Proteins of adult female Brugia malayi worms (rows 1–166 of 667)

Adult female Brugia malayi, a filarial nematode that causes lymphatic filariasis in humans, were lysed whole and digested with trypsin without any glycopeptide enrichment. This unenriched total digest served as the reference proteome alongside a glycopeptide-enriched analysis. The worms carry the bacterial endosymbiont Wolbachia, whose proteins were searched alongside the worm's own.

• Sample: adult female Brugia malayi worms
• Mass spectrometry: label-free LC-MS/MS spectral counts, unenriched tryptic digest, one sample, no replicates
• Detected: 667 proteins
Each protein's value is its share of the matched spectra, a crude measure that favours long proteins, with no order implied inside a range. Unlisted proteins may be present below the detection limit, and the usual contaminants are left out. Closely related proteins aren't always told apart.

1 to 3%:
• Bm3307 (Myosin heavy chain B (MHC B), putative)
• Bm8494 (UNC-52/Perlecan, putative)
• Bma-ifb-1 (BMA-IFB-1, isoform c)
• Bma-lfi-1.1 (Major antigen, putative)
• Bma-lfi-1.2 (Major antigen)
• Bma-myo-3 (BMA-MYO-3)
• bma-unc-54.2 (BMA-UNC-54)

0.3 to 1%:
• A0A1I9G2K0 (Spectrin beta chain)
• Bm11366 (Nuclear anchorage defective protein ANC-1, putative)
• Bm12386 (Uncharacterized protein)
• Bm13661 (Endoplasmic reticulum chaperone BIP)
• Bm13746 (phosphoglucomutase (alpha-D-glucose-1,6-bisphosphate-dependent))
• Bm14109 (Vitellogenin domain-containing protein)
• Bm1994 (vesicle-fusing ATPase)
• Bm2014 (Fatty acid synthase)
• Bm2092 (Immunoglobulin I-set domain containing protein)
• Bm2748 (Tubulin alpha chain)
• Bm3908 (Bm3908)
• Bm4259 (14-3-3-like protein 2, putative)
• Bm4801 (Fibronectin type III domain containing protein)
• Bm5195 (Elongation factor 1-alpha)
• Bm5699 (Glyceraldehyde-3-phosphate dehydrogenase)
• Bm6990 (Bm6990)
• Bm7639 (Calponin-homology (CH) domain-containing protein)
• Bm9237 (Actin 1, putative)
• Bm9363 (TAR DNA-binding protein 43 N-terminal domain-containing protein)
• bma-aldo-1 (Fructose-bisphosphate aldolase)
• Bma-atn-1 (Alpha-actinin, sarcomeric)
• bma-chc-1 (Clathrin heavy chain)
• bma-crt-1 (Calreticulin)
• bma-eef-2 (BMA-EEF-2)
• Bma-enol-1.2 (Enolase)
• bma-enpl-1 (BMA-ENPL-1, isoform b)
• Bma-fkb-6 (peptidylprolyl isomerase)
• bma-hsp-1 (BMA-HSP-1)
• bma-hsp-110 (BMA-HSP-110)
• bma-hsp-60 (Heat shock protein 60)
• bma-hsp-90 (Heat shock protein 90)
• Bma-ketn-1 (Prion-like-, putative)
• Bma-lmn-1 (BMA-LMN-1, isoform c)
• Bma-npa-1 (Polyprotein allergen nematode domain-containing protein)
• Bma-pck-1 (Phosphoenolpyruvate carboxykinase)
• Bma-pdi-3 (Protein disulfide-isomerase)
• bma-pgk-1 (Phosphoglycerate kinase)
• bma-pygl-1 (Alpha-1,4 glucan phosphorylase)
• bma-sca-1 (Calcium-transporting ATPase)
• Bma-spc-1 (BMA-SPC-1)
• Bma-tep-1 (TEP1-F)
• bma-tln-1 (BMA-TLN-1, isoform a)
• Bma-unc-15 (Paramyosin)
• bma-unc-22 (non-specific serine/threonine protein kinase)
• ipgm-1 (2,3-bisphosphoglycerate-independent phosphoglycerate mutase)
• pdi (Protein disulfide-isomerase)

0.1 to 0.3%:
• A0A1I9G0N7 (hexokinase)
• A0A1I9G323 (Bm5067, isoform b)
• Bm10410 (Bm10410)
• Bm10819 (Bm10819)
• Bm13793 (Bm13793)
• Bm13837 (ATP synthase subunit alpha)
• Bm13964 (6-phosphogluconate dehydrogenase, decarboxylating)
• Bm14014 (Adenylate kinase isoenzyme 1)
• Bm14250 (Annexin)
• Bm1716 (S-methyl-5'-thioadenosine phosphorylase)
• Bm1_22985 (T-complex protein 1 subunit eta)
• Bm1_31490 (Bm2042)
• Bm1_40180 (Bm2632, isoform a)
• Bm1_41005 (Bm3952, isoform b)
• Bm1_42885 (Bm3738)
• Bm1_50695 (Adenylosuccinate synthetase)
• Bm1_55850 (Peptidyl-prolyl cis-trans isomerase)
• Bm2467 (Trifunctional enzyme subunit alpha, mitochondrial)
• Bm3368 (Bm3368, isoform a)
• Bm4678 (Hexokinase)
• Bm5459 (ADP/ATP translocase)
• Bm5505 (Gamma-glutamyltranspeptidase family protein)
• Bm5528 (1,4-alpha-glucan branching enzyme)
• Bm5654 (Bm5654, isoform c)
• Bm5772 (Major sperm protein)
• Bm5992 (Hypoxia up-regulated protein 1)
• Bm6202 (Reticulon-like protein)
• Bm630 (Uncharacterized protein)
• Bm6544 (Bm6544)
• Bm7261 (Polyadenylate-binding protein)
• Bm7385 (Major allergen)
• Bm7628 (Bm7628)
• Bm7866 (Oxidored_FMN domain-containing protein)
• Bm7870 (Thrombospondin type 1 domain containing protein)
• Bm8362 (Bm4654, isoform b)
• Bm9037 (Prolyl endopeptidase)
• Bm9133 (Bm9133)
• Bm9204 (Bm9204)
• Bm9249 (Bm9249)
• Bm9816 (Carboxypeptidase Q)
• bma-adsl-1 (Adenylosuccinate lyase)
• Bma-agl-1 (Glycogen debranching enzyme)
• Bma-alh-11 (Aldedh domain-containing protein)
• bma-atp-2 (ATP synthase subunit beta)
• bma-ben-1 (Tubulin beta chain)
• Bma-calu-1 (Reticulocalbin-3)
• bma-cand-1 (Bm7212)
• Bma-cbd-1 (Chitin binding Peritrophin-A domain containing protein)
• Bma-cct-1 (T-complex protein 1 subunit alpha)
• bma-cct-2 (T-complex protein 1 subunit beta)
• bma-cct-3 (T-complex protein 1 subunit gamma)
• Bma-cct-4 (T-complex protein 1 subunit delta)
• Bma-cct-5 (T-complex protein 1 subunit epsilon)
• bma-cct-6 (BMA-CCT-6, isoform a)
• bma-cct-8 (T-complex protein 1 subunit theta)
• Bma-clik-1 (Uncharacterized protein)
• Bma-clp-1.2 (Bm7154, isoform b)
• Bma-copb-1 (Coatomer subunit beta)
• bma-csq-1 (Calsequestrin)
• bma-cts-1 (Citrate synthase)
• Bma-deb-1 (Vinculin)
• bma-dim-1 (BMA-DIM-1)
• bma-eat-6 (Sodium/potassium-transporting ATPase subunit alpha)
• Bma-erm-1 (Moesin/ezrin/radixin homolog 1)
• bma-exc-15 (Bm9132)
• bma-far-1 (Fatty-acid and retinol-binding protein 1)
• bma-gdi-1 (Rab GDP dissociation inhibitor)
• bma-gpi-1 (Glucose-6-phosphate isomerase)
• bma-gsp-1 (Serine/threonine-protein phosphatase)
• bma-hel-1 (RNA helicase)
• Bma-hip-1 (TPR_REGION domain-containing protein)
• Bma-hrp-2 (BMA-HRP-2, isoform a)
• Bma-hsp-6 (Bm13662, isoform b)
• Bma-lam-1 (Laminin related. see also lmb- protein 1, putative)
• Bma-ldh-1 (L-lactate dehydrogenase)
• bma-lec-1 (Galectin)
• Bma-lec-2 (Galectin)
• Bma-lev-11 (BMA-LEV-11, isoform e)
• Bma-lonp-1 (Lon protease homolog, mitochondrial)
• bma-mdh-1 (Malate dehydrogenase)
• Bma-mlc-3 (BMA-MLC-3)
• Bma-nars-1.6 (Asparagine--tRNA ligase, cytoplasmic)
• bma-nid-1 (BMA-NID-1, isoform d)
• Bma-nmy-1 (Myosin heavy chain, nonmuscle type 1, putative)
• Bma-nova-1 (KH domain containing protein)
• bma-paa-1 (Protein phosphatase PP2A regulatory subunit A)
• bma-pam-1 (Aminopeptidase)
• bma-pdi-6 (Protein disulfide-isomerase A6 homolog)
• bma-pfk-1.1.1 (ATP-dependent 6-phosphofructokinase)
• bma-prp-8 (BMA-PRP-8)
• Bma-pyk-1 (Pyruvate kinase)
• bma-pyp-1 (inorganic diphosphatase)
• bma-rab-1 (BMA-RAB-1)
• Bma-ribo-1 (Dolichyl-diphosphooligosaccharide--protein glycosyltransferase subunit 1)
• bma-rla-0 (60S acidic ribosomal protein P0)
• Bma-rme-1 (BMA-RME-1, isoform b)
• bma-sip-1.3 (Bm3210)
• Bma-sma-1 (Probable spectrin beta chain, putative)
• Bma-snrp-200 (U5 small nuclear ribonucleoprotein 200 kDa helicase)
• bma-spp-10 (BMA-SPP-10)
• bma-sti-1 (Stress-induced-phosphoprotein 1)
• bma-tald-1 (Transaldolase)
• bma-tct-1 (Translationally-controlled tumor protein homolog)
• bma-tkt-1 (Transketolase)
• bma-tnt-2.1 (Bm4284, isoform b)
• bma-tpi-1 (Triosephosphate isomerase)
• Bma-uba-1 (E1 ubiquitin-activating enzyme)
• bma-ucr-1 (BMA-UCR-1)
• bma-umps-1 (Uridine 5'-monophosphate synthase)
• Bma-unc-44 (BMA-UNC-44, isoform h)
• Bma-unc-87 (BMA-UNC-87, isoform b)
• bma-vha-13 (H(+)-transporting two-sector ATPase)
• trx-1 (Bm2510)

Body-wall muscle proteins lead the list, including several myosin heavy chains, paramyosin and the 'major antigen'. A vitellogenin domain-containing protein ranks high, consistent with yolk provisioning of oocytes in females. Values are each protein's share of all spectra in the sample, not absolute amounts. They come from one pooled sample of many worms, analysed in three technical repeats that were combined.